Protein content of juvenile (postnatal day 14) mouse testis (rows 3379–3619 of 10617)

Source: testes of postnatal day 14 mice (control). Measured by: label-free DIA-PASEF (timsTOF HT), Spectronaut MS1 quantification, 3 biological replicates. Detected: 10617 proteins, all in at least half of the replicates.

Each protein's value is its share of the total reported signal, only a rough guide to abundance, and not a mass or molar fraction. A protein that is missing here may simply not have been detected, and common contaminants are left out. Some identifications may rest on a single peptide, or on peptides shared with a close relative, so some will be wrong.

Plrg1 (Pleiotropic regulator 1) | 56 ppm
Casp3 (Caspase-3) | 56 ppm
Exosc5 (Exosome complex component RRP46) | 56 ppm
Chd3 (DNA helicase) | 56 ppm
Ndufaf1 (Complex I intermediate-associated protein 30, mitochondrial) | 56 ppm
Ubxn7 (UBX domain-containing protein 7) | 56 ppm
Parva (Alpha-parvin) | 56 ppm
Vps36 (Vacuolar protein-sorting-associated protein 36) | 56 ppm
Apob (Apolipoprotein B-100) | 56 ppm
Tpp1 (Tripeptidyl-peptidase 1) | 56 ppm
Edc3 (Enhancer of mRNA-decapping protein 3) | 56 ppm
Bcas3 (BCAS3 microtubule associated cell migration factor) | 56 ppm
Tbc1d10a (TBC1 domain family member 10A) | 56 ppm
Kdm4b (Lysine-specific demethylase 4B) | 56 ppm
Ubl7 (Ubiquitin-like protein 7) | 56 ppm
Eif2b4 (Translation initiation factor eIF2B subunit delta) | 56 ppm
Ptges2 (Prostaglandin E synthase 2) | 56 ppm
Map4k4 (Mitogen-activated protein kinase kinase kinase kinase 4) | 56 ppm
Trappc2l (Trafficking protein particle complex subunit 2-like protein) | 55 ppm
Plcg1 (1-phosphatidylinositol 4,5-bisphosphate phosphodiesterase gamma-1) | 55 ppm
Atg16l1 (Autophagy-related protein 16-1) | 55 ppm
Wdr47 (WD repeat-containing protein 47) | 55 ppm
Akap11 (A kinase (PRKA) anchor protein 11) | 55 ppm
Rpf2 (Ribosome production factor 2 homolog) | 55 ppm
Sympk (Symplekin) | 55 ppm
Lrrc8d (Volume-regulated anion channel subunit LRRC8D) | 55 ppm
Ces1b (Carboxylic ester hydrolase) | 55 ppm
Herc6 (E3 ISG15--protein ligase Herc6) | 55 ppm
Wdr37 (WD repeat-containing protein 37) | 55 ppm
Vamp8 (Vesicle-associated membrane protein 8) | 55 ppm
Tm9sf2 (Transmembrane 9 superfamily member 2) | 55 ppm
Klhl36 (Kelch-like protein 36) | 55 ppm
Dnajc24 (DnaJ homolog subfamily C member 24) | 55 ppm
Apoa2 (Apolipoprotein A-II) | 55 ppm
Rprd1a (Regulation of nuclear pre-mRNA domain-containing protein 1A) | 55 ppm
Zpr1 (Zinc finger protein ZPR1) | 55 ppm
Xlr3a (X-linked lymphocyte-regulated protein 3A) | 55 ppm
Nipsnap1 (Protein NipSnap homolog 1) | 55 ppm
Snx18 (Sorting nexin) | 55 ppm
Zc2hc1a (Zinc finger C2HC domain-containing protein 1A) | 55 ppm
Rbck1 (RanBP-type and C3HC4-type zinc finger-containing protein 1) | 55 ppm
Abr (Active breakpoint cluster region-related protein) | 55 ppm
Polr1d (DNA-directed RNA polymerases I and III subunit RPAC2) | 55 ppm
Ofd1 (Centriole and centriolar satellite protein OFD1) | 55 ppm
Dzip3 (E3 ubiquitin-protein ligase DZIP3) | 55 ppm
Qrsl1 (Glutamyl-tRNA(Gln) amidotransferase subunit A, mitochondrial) | 55 ppm
Ppm1a (Protein phosphatase 1A) | 55 ppm
Chkb (Choline/ethanolamine kinase) | 55 ppm
Ranbp9 (Ran-binding protein 9) | 55 ppm
Lamtor5 (Ragulator complex protein LAMTOR5) | 55 ppm
Hddc2 (5'-deoxynucleotidase HDDC2) | 55 ppm
Fbxo42 (F-box only protein 42) | 55 ppm
H2-K1 (H-2 class I histocompatibility antigen, K-B alpha chain) | 55 ppm
Dctpp1 (dCTP pyrophosphatase 1) | 55 ppm
Pabpn1 (Polyadenylate-binding protein 2) | 55 ppm
Pno1 (RNA-binding protein PNO1) | 54 ppm
Shoc2 (Leucine-rich repeat protein SHOC-2) | 54 ppm
Sfmbt1 (Scm-like with four MBT domains protein 1) | 54 ppm
Akt1s1 (Proline-rich AKT1 substrate 1) | 54 ppm
Mre11 (Double-strand break repair protein MRE11) | 54 ppm
Emc2 (ER membrane protein complex subunit 2) | 54 ppm
Cutc (Copper homeostasis protein cutC homolog) | 54 ppm
Xlr5b (X-linked lymphocyte-regulated 5B) | 54 ppm
Akap13 (A-kinase anchor protein 13) | 54 ppm
Creg1 (Protein CREG1) | 54 ppm
Ptpn1 (Tyrosine-protein phosphatase non-receptor type 1) | 54 ppm
Cdh5 (Cadherin-5) | 54 ppm
Cetn3 (Centrin-3) | 54 ppm
Arid1a (AT-rich interactive domain-containing protein 1A) | 54 ppm
Ctdp1 (RNA polymerase II subunit A C-terminal domain phosphatase) | 54 ppm
Rint1 (RAD50-interacting protein 1) | 54 ppm
Ipo4 (Importin-4) | 54 ppm
Map3k5 (Mitogen-activated protein kinase kinase kinase 5) | 54 ppm
Rgs12 (Regulator of G-protein signaling 12) | 54 ppm
Cdc16 (Cell division cycle protein 16 homolog) | 54 ppm
Mrps27 (Small ribosomal subunit protein mS27) | 54 ppm
Rabl2 (Rab-like protein 2A) | 54 ppm
Prrc2c (Protein PRRC2C) | 54 ppm
Evpl (Envoplakin) | 54 ppm
Abhd6 (Monoacylglycerol lipase ABHD6) | 54 ppm
Mgmt (Methylated-DNA--protein-cysteine methyltransferase) | 54 ppm
Itpr1 (Inositol 1,4,5-trisphosphate-gated calcium channel ITPR1) | 54 ppm
Pef1 (Peflin) | 54 ppm
Pdzd8 (PDZ domain-containing protein 8) | 54 ppm
Slirp (SRA stem-loop-interacting RNA-binding protein, mitochondrial) | 54 ppm
Arf6 (ADP-ribosylation factor 6) | 54 ppm
Akt2 (RAC-beta serine/threonine-protein kinase) | 54 ppm
Parvb (Beta-parvin) | 54 ppm
Cd200 (OX-2 membrane glycoprotein) | 54 ppm
Pde12 (2',5'-phosphodiesterase 12) | 54 ppm
Iqsec1 (IQ motif and SEC7 domain-containing protein 1) | 54 ppm
Ints1 (Integrator complex subunit 1) | 54 ppm
Atr (Serine/threonine-protein kinase ATR) | 54 ppm
Tgfb1i1 (Transforming growth factor beta-1-induced transcript 1 protein) | 54 ppm
Tinf2 (TERF1-interacting nuclear factor 2) | 54 ppm
Rpe (Ribulose-phosphate 3-epimerase) | 54 ppm
Rmdn3 (Regulator of microtubule dynamics protein 3) | 54 ppm
Bend2 (BEN domain-containing 2) | 54 ppm
Otulin (Ubiquitin thioesterase otulin) | 54 ppm
Ttc38 (Tetratricopeptide repeat protein 38) | 54 ppm
Vwa1 (von Willebrand factor A domain-containing protein 1) | 54 ppm
Uckl1 (Uridine-cytidine kinase-like 1) | 54 ppm
Alms1 (Centrosome-associated protein ALMS1) | 54 ppm
Gipc3 (PDZ domain-containing protein GIPC3) | 54 ppm
Cbr2 (Carbonyl reductase [NADPH] 2) | 54 ppm
Tfeb (Transcription factor EB) | 54 ppm
Tmed7 (Transmembrane p24-trafficking protein 7) | 54 ppm
Mipol1 (Mirror-image polydactyly gene 1 protein homolog) | 54 ppm
Yif1b (Protein YIF1B) | 53 ppm
Srgap2 (SLIT-ROBO Rho GTPase-activating protein 2) | 53 ppm
Suds3 (Sin3 histone deacetylase corepressor complex component SDS3) | 53 ppm
Nptn (Neuroplastin) | 53 ppm
H1f10 (H1 histone family, member X) | 53 ppm
Zfand6 (AN1-type zinc finger protein 6) | 53 ppm
Rnf20 (E3 ubiquitin-protein ligase BRE1A) | 53 ppm
Fgd6 (FYVE, RhoGEF and PH domain-containing protein 6) | 53 ppm
Trmt1 (tRNA (guanine(26)-N(2))-dimethyltransferase) | 53 ppm
Fam91a1 (Protein FAM91A1) | 53 ppm
Apoh (Beta-2-glycoprotein 1) | 53 ppm
Man2a1 (Alpha-mannosidase 2) | 53 ppm
Tomm20 (Mitochondrial import receptor subunit TOM20 homolog) | 53 ppm
Ap1s1 (AP-1 complex subunit sigma-1A) | 53 ppm
Jam2 (Junctional adhesion molecule B) | 53 ppm
Tsc1 (Hamartin) | 53 ppm
Nub1 (NEDD8 ultimate buster 1) | 53 ppm
Setd1a (Histone-lysine N-methyltransferase SETD1A) | 53 ppm
Plod1 (Procollagen-lysine,2-oxoglutarate 5-dioxygenase 1) | 53 ppm
Trmt1l (tRNA (guanine(27)-N(2))-dimethyltransferase) | 53 ppm
Galm (Galactose mutarotase) | 53 ppm
Nmd3 (60S ribosomal export protein NMD3) | 53 ppm
Xiap (E3 ubiquitin-protein ligase XIAP) | 53 ppm
Rmdn1 (Regulator of microtubule dynamics protein 1) | 53 ppm
Jam3 (Junctional adhesion molecule C) | 53 ppm
Rab11fip1 (Rab11 family-interacting protein 1) | 53 ppm
Nemf (Ribosome quality control complex subunit NEMF) | 53 ppm
Cops7a (COP9 signalosome complex subunit 7a) | 53 ppm
Vac14 (Protein VAC14 homolog) | 53 ppm
Hpgd (15-hydroxyprostaglandin dehydrogenase [NAD(+)]) | 53 ppm
Arfgef2 (Brefeldin A-inhibited guanine nucleotide-exchange protein 2) | 53 ppm
Nsmce1 (Non-structural maintenance of chromosomes element 1 homolog) | 53 ppm
Foxk1 (Forkhead box protein K1) | 53 ppm
Ccdc85c (Coiled-coil domain-containing protein 85C) | 53 ppm
Rfk (Riboflavin kinase) | 53 ppm
Cox5a (Cytochrome c oxidase subunit 5A, mitochondrial) | 53 ppm
Scarb1 (Scavenger receptor class B member 1) | 53 ppm
Septin10 (Septin) | 53 ppm
Arhgap35 (Rho GTPase-activating protein 35) | 53 ppm
Cep83 (Centrosomal protein of 83 kDa) | 53 ppm
Elp2 (Elongator complex protein 2) | 53 ppm
Med18 (Mediator of RNA polymerase II transcription subunit 18) | 53 ppm
Mrps2 (Small ribosomal subunit protein uS2m) | 53 ppm
Entpd2 (Ectonucleoside triphosphate diphosphohydrolase 2) | 52 ppm
Fnbp1l (Formin-binding protein 1-like) | 52 ppm
Zbtb5 (Zinc finger and BTB domain-containing protein 5) | 52 ppm
Pdcd2 (Programmed cell death protein 2) | 52 ppm
Mycbp (c-Myc-binding protein) | 52 ppm
Pdgfra (Platelet-derived growth factor receptor alpha) | 52 ppm
Uqcc2 (Ubiquinol-cytochrome c reductase complex assembly factor 2) | 52 ppm
Cluap1 (Clusterin-associated protein 1) | 52 ppm
Dhrs1 (Dehydrogenase/reductase SDR family member 1) | 52 ppm
Slbp (Histone RNA hairpin-binding protein) | 52 ppm
Hspa12b (Heat shock 70 kDa protein 12B) | 52 ppm
Psmb8 (Proteasome subunit beta type-8) | 52 ppm
Rela (Transcription factor p65) | 52 ppm
Nelfe (Negative elongation factor E) | 52 ppm
Hsdl2 (Hydroxysteroid dehydrogenase-like protein 2) | 52 ppm
Plxna4 (Plexin-A4) | 52 ppm
Nup107 (Nuclear pore complex protein Nup107) | 52 ppm
Qser1 (Glutamine and serine-rich protein 1) | 52 ppm
Coro7 (Coronin-7) | 52 ppm
Aggf1 (Angiogenic factor with G patch and FHA domains 1) | 52 ppm
Smc1b (Structural maintenance of chromosomes protein 1B) | 52 ppm
Ubqln4 (Ubiquilin-4) | 52 ppm
Taf9b (Transcription initiation factor TFIID subunit 9B) | 52 ppm
Mthfd2 (Bifunctional methylenetetrahydrofolate dehydrogenase/cyclohydrolase, mitochondrial) | 52 ppm
Pi4ka (Phosphatidylinositol 4-kinase alpha) | 52 ppm
Mvd (Diphosphomevalonate decarboxylase) | 52 ppm
Tle3 (Transducin-like enhancer protein 3) | 52 ppm
Amh (Muellerian-inhibiting factor) | 52 ppm
Ubr2 (E3 ubiquitin-protein ligase UBR2) | 52 ppm
Nudt16l1 (Tudor-interacting repair regulator protein) | 52 ppm
Pnn (Pinin) | 52 ppm
Cfap20 (Cilia- and flagella-associated protein 20) | 52 ppm
Slc44a2 (Choline transporter-like protein) | 52 ppm
Epn1 (Epsin-1) | 52 ppm
Cul9 (Cullin-9) | 52 ppm
Pxdn (Peroxidasin homolog) | 52 ppm
Nck1 (SH2/SH3 adapter protein Nck1) | 52 ppm
Lsr (Lipolysis-stimulated lipoprotein receptor) | 52 ppm
Nbn (Nibrin) | 52 ppm
Cherp (Calcium homeostasis endoplasmic reticulum protein) | 52 ppm
Specc1 (Cytospin-B) | 52 ppm
Rfc5 (Replication factor C subunit 5) | 52 ppm
Slc25a11 (Mitochondrial 2-oxoglutarate/malate carrier protein) | 52 ppm
Ptk2b (Protein-tyrosine kinase 2-beta) | 52 ppm
Bnip1 (Vesicle transport protein SEC20) | 52 ppm
Gtf2h1 (General transcription factor IIH subunit 1) | 52 ppm
Clpx (ATP-dependent clpX-like chaperone, mitochondrial) | 52 ppm
Fundc2 (FUN14 domain-containing protein 2) | 52 ppm
Cux1 (Homeobox protein cut-like) | 52 ppm
Pde5a (cGMP-specific 3',5'-cyclic phosphodiesterase) | 52 ppm
Glyr1 (Cytokine-like nuclear factor N-PAC) | 52 ppm
Pctp (Phosphatidylcholine transfer protein) | 52 ppm
Pyroxd1 (Pyridine nucleotide-disulfide oxidoreductase domain-containing protein 1) | 52 ppm
Nfic (Nuclear factor 1 C-type) | 52 ppm
Cdc40 (Pre-mRNA-processing factor 17) | 52 ppm
Bckdhb (2-oxoisovalerate dehydrogenase subunit beta, mitochondrial) | 52 ppm
Mto1 (5-taurinomethyluridine-[tRNA] synthase subunit MTO1, mitochondrial) | 52 ppm
Gcdh (Glutaryl-CoA dehydrogenase, mitochondrial) | 52 ppm
Armc8 (Armadillo repeat-containing protein 8) | 52 ppm
Myo1b (Unconventional myosin-Ib) | 52 ppm
Gigyf1 (GRB10-interacting GYF protein 1) | 52 ppm
Matn2 (Matrilin-2) | 52 ppm
Azgp1 (Zinc-alpha-2-glycoprotein) | 51 ppm
Phyhipl (Phytanoyl-CoA hydroxylase-interacting protein-like) | 51 ppm
Phax (Phosphorylated adapter RNA export protein) | 51 ppm
Dyrk1b (Dual specificity tyrosine-phosphorylation-regulated kinase 1B) | 51 ppm
Ubr7 (Putative E3 ubiquitin-protein ligase UBR7) | 51 ppm
Mrps34 (Small ribosomal subunit protein mS34) | 51 ppm
Ndrg1 (Protein NDRG1) | 51 ppm
Pias4 (E3 SUMO-protein ligase PIAS4) | 51 ppm
Arglu1 (Arginine and glutamate-rich protein 1) | 51 ppm
Gga3 (ADP-ribosylation factor-binding protein GGA3) | 51 ppm
Commd7 (COMM domain-containing protein 7) | 51 ppm
Dbn1 (Drebrin) | 51 ppm
Ropn1l (Ropporin-1-like protein) | 51 ppm
Sirpa (Tyrosine-protein phosphatase non-receptor type substrate 1) | 51 ppm
Smg9 (Nonsense-mediated mRNA decay factor SMG9) | 51 ppm
Ccdc186 (Coiled-coil domain-containing protein 186) | 51 ppm
Clptm1 (Putative lipid scramblase CLPTM1) | 51 ppm
Tdg (G/T mismatch-specific thymine DNA glycosylase) | 51 ppm
Mrpl2 (Large ribosomal subunit protein uL2m) | 51 ppm
Urb2 (URB2 ribosome biogenesis 2 homolog (S. cerevisiae)) | 51 ppm
Sptlc2 (Serine palmitoyltransferase 2) | 51 ppm
Wdr35 (WD repeat-containing protein 35) | 51 ppm
Rap2b (Ras-related protein Rap-2b) | 51 ppm
Csnk1d (Casein kinase I isoform delta) | 51 ppm
Afap1l2 (Actin filament-associated protein 1-like 2) | 51 ppm
Mapk14 (Mitogen-activated protein kinase 14) | 51 ppm
Clip4 (CAP-Gly domain-containing linker protein 4) | 51 ppm
Sts (Steryl-sulfatase) | 51 ppm